== ANGPTL5 – Angiopoietin-related protein 5 in Homo sapiens ==

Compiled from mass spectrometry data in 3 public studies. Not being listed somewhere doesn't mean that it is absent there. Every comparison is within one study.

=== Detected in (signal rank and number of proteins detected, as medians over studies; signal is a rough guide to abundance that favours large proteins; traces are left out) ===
- outer annulus fibrosus | rank 710 of 1500 (1 study)
- inner annulus fibrosus | rank 600 of 970 (1 study)
- NP/inner annulus fibrosus | rank 670 of 990 (1 study)

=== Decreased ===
- tissue-engineered human veins | reconditioning with whole blood vs decellularized | 1.6x (n=15)

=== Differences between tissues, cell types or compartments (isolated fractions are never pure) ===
- Homo sapiens | subacromial bursa vs supraspinatus tendon | 2.1x lower (n=7)